**Mus musculus Cyp4v2, Cytochrome P450 4V2**

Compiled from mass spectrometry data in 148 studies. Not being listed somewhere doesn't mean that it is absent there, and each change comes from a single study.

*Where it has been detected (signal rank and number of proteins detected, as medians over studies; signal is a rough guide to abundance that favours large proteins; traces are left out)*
- intestinal villus: no. 210 of 1000 (1 study)
- thoracic aorta: no. 750 of 7900 (1 study)
- hepatocytes: no. 720 of 5300 (4 studies, 510 to 1400)
- primary hepatocytes: no. 820 of 4900 (2 studies, 730 to 900)
- liver: no. 990 of 4800 (80 studies, middle half 760 to 1200)
- small intestine: no. 1100 of 6000 (2 studies, 670 to 1600)
- gonadal white adipocytes: no. 1700 of 7600 (1 study)
- liver-recruited macrophages: no. 1400 of 4600 (1 study)
- subcutaneous adipose tissue: no. 1900 of 6200 (2 studies, 1700 to 2100)
- IMG microglial cells: no. 2200 of 7700 (2 studies, 2000 to 2400)
- small intestine epithelium: no. 1600 of 4200 (2 studies, 990 to 2300)
- intestine: no. 2100 of 6200 (2 studies, 1600 to 2700)
- splenic red pulp macrophages: no. 2200 of 6400 (1 study)
- gonadal adipose tissue: no. 2300 of 6400 (1 study)
- epididymal white adipose tissue: no. 2300 of 5900 (2 studies, 2000 to 2500)
- visceral adipose tissue: no. 2400 of 6400 (2 studies, 2100 to 2600)
- adipose tissue: no. 2500 of 6500 (1 study)
- jejunum: no. 2300 of 5400 (3 studies, 710 to 2800)
- spinal cord: no. 2700 of 6900 (1 study)
- preosteoclasts: no. 2600 of 5600 (1 study)
- osteoclasts: no. 2100 of 3400 (1 study)
- alveolar macrophages: no. 2400 of 4000 (1 study)
- spinal cord macrophages: no. 3500 of 8400 (1 study)
- subcutaneous white adipose tissue: no. 3100 of 6100 (3 studies, 2200 to 3500)
- bone marrow-derived macrophages: no. 3300 of 6400 (4 studies, 2800 to 3600)
- cultured microglia: no. 3500 of 7000 (1 study)
- kidney: no. 3800 of 7900 (3 studies, 1800 to 5100)
- microglia: no. 3400 of 6100 (6 studies, 1400 to 4800)
- brown adipose tissue: no. 3400 of 6100 (3 studies, 950 to 4200)
- spleen: no. 4000 of 8100 (3 studies, 3500 to 5600)
- γδT17 cells: no. 3600 of 6100 (1 study)
- fibroblasts: no. 4200 of 7900 (1 study)
- immortalized bone marrow-derived macrophages: no. 3700 of 6300 (1 study)
- bone marrow: no. 3800 of 6200 (1 study)
- Th17 cells: no. 3800 of 6000 (1 study)
- pancreatic islets: no. 4500 of 8500 (2 studies, 3600 to 5400)
- stomach: no. 4200 of 7400 (2 studies, 4200 to 4300)
- lung: no. 4100 of 7000 (7 studies, 2200 to 4500)
- ileum: no. 4000 of 6100 (1 study)
- pancreas: no. 5400 of 7900 (1 study)
- embryonic fibroblasts: no. 5900 of 8800 (1 study)

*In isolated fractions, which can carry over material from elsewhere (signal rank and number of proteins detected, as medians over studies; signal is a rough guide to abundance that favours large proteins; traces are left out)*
- intestine, integral membranes: no. 79 of 1900 (1 study)
- liver, mitochondria: no. 420 of 2400 (3 studies, 400 to 540)
- liver, cytoplasm: no. 920 of 6600 (1 study)
- liver, membranes: no. 720 of 2400 (1 study)
- liver, post-nuclear supernatant: no. 980 of 3800 (1 study)
- liver, nuclear extract: no. 1300 of 6500 (1 study)
- bone marrow, membranes: no. 2200 of 8500 (1 study)
- gonadal white adipocytes, culture medium: no. 2000 of 6900 (1 study)

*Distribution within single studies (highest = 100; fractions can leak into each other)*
- cultured microglia 100, microglia 32, BV-2 cells 19
- liver 100, brain 16, kidney 15
- liver 100, small intestine 87, lung 32, subcutaneous white adipose tissue 29, down to stomach 11

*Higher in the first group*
- obese vs lean mice, ultracentrifugation-isolated AdEVs [adipocyte-derived extracellular vesicles from epididymal white adipose tissue of male C57BL/6J mice, isolated by ultracentrifugation]: 1.9× (n=4)
- LPS plus dexamethasone vs LPS alone (24 h) [bone marrow-derived macrophages differentiated in vitro with M-CSF from C57BL/6J mice]: 1.6× (n=4)
- diet-induced obesity (high-fat diet) vs normal chow control [brown adipose tissue of adult male C57BL/6J mice]: 1.6× (n=6)
- DSS colitis day 10 vs healthy [decellularized extracellular matrix of colon from mice]: 2.1× (n=5)
- differentiated enterocyte-like state (Wnt inhibition with IWP-2) vs crypt-like state (Wnt stimulation with CHIR99021) [mini-gut organoids grown from mouse Lgr5+ intestinal stem cells in Matrigel]: 32× (n=3)
- differentiated (Wnt inhibition, IWP-2) vs crypt-like (Wnt stimulation, CHIR99021) [mini-gut organoids grown in Matrigel from mouse Lgr5+ intestinal stem cells]: 32× (n=3)
- 4 weeks vs 1 week of age [kidney of C57BL/6J mice]: 1.8× (n=10)
- NPLC0393 vs no NPLC0393, both with CCl4 [liver of male C57BL/6 mice]: 1.5× (n=3)
- 4 weeks vs 1 week of age [liver of C57BL/6J mice]: 3.1× (n=10)
- beta-cell Vps41 knockout vs floxed control [pancreatic islets of female mice]: 1.8× (n=3)
- 24 h 2D culture of primary hepatocytes vs whole liver [primary hepatocytes isolated from liver of adult male C57BL/6NTac mice and 2D-cultured vs liver of adult male C57BL/6NTac mice]: 3.6× (n=8)
- high-fat diet vs control diet [subcutaneous white adipose tissue of adult male C57BL/6 mice]: 1.9× (n=6)
- high-fat diet in low responders vs control diet [subcutaneous white adipose tissue of adult male C57BL/6 mice]: 2.2× (n=5)
- pathogenic Th2 (TSLP + anti-GITR) vs classical Th2 polarisation, in HDAC1 knockout cells [in vitro polarised CD4+ T cells from spleen and lymph nodes of mice]: 1.6× (n=4)
- high-fat diet in low responders vs control diet [visceral white adipose tissue of adult male C57BL/6 mice]: 1.6× (n=6)

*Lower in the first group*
- 200 nM halofuginone (5 h) vs untreated, in eIF2α S/S cells [mouse embryonic fibroblasts with wild-type eIF2α (S/S)]: 1.4× (n=2)
- DEN-induced tumor vs saline-treated liver [mitochondria isolated from liver of adult C3H/HeJ mice]: 3.2× (n=8)
- DEN-induced tumor vs nontumor tissue of DEN-treated mice [mitochondria isolated from liver of adult C3H/HeJ mice]: 2.5× (n=9)
- Apc/Smad4 intestinal cancer cachexia vs wild-type littermates, females [liver of C57BL/6N-background mice]: 1.8× (n=2)
- Apc/Smad4 intestinal cancer cachexia vs wild-type littermates, males [liver of C57BL/6N-background mice]: 3× (n=2)
- SEKI melanoma xenograft cachexia vs tumour-free controls, females [liver of BALB/c nude mice]: 1.5× (n=2)
- SEKI melanoma xenograft cachexia vs tumour-free controls, males [liver of BALB/c nude mice]: 2.2× (n=2)
- CCl4 vs olive oil control [liver of male C57BL/6 mice]: 2.4× (n=3)
- IMT vs vehicle, both on a chow diet [liver tissue of adult male C57BL/6N mice on a chow diet]: 1.6× (n=3)
- high-fat diet vs chow diet, both vehicle-treated [liver tissue of adult male C57BL/6N mice on a high-fat diet vs liver tissue of adult male C57BL/6N mice on a chow diet]: 1.8× (n=3)
- advanced NASH (fibrotic) vs normal [liver of mice]: 2× (n=8)
- high-fat diet vs regular chow diet, 6 months [liver of Ldlr-deficient mice]: 2.2× (n=6)
- liver-specific Lonp1 knockout vs wild type [liver of mice]: 2.4× (n=3)
- old (19-21 months) vs young adult (3-4 months) [liver of mice]: 1.9× (n=5)
- C26 tumour-bearing cachexia vs PBS control, both vehicle-treated [liver of adult male CD2F1 mice]: 3.3× (n=4)
- high-fat diet vs normal chow diet [liver of mice]: 1.9× (n=8)
- Neisseria OMVs (50 µg/mL, 24 h) vs PBS [mouse macrophages in culture]: 2.1× (n=3)
- LPS (100 ng/ml, 24 h) vs untrained [macrophages differentiated in culture from mouse Hoxb8 progenitors with M-CSF]: 1.6× (n=4)

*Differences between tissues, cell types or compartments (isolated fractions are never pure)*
- villi vs crypts, both pair-fed [Mus musculus]: 12× higher (n=7)
- kidney vs liver, ZT4 [Mus musculus nuclear extract]: quantified only in Liver ZT4 (n=3)
- kidney vs liver, ZT7 [Mus musculus nuclear extract]: quantified only in Liver ZT7 (n=3)
- Lgr5-high cells vs Lgr5-low cells [Mus musculus]: 3.9× lower (n=12)
- liver vs brain [Mus musculus]: 6.1× higher (n=2)
- lung vs liver, ZT7 [Mus musculus nuclear extract]: 8.9× lower (n=3)
- lung vs liver, ZT10 [Mus musculus nuclear extract]: 5.4× lower (n=3)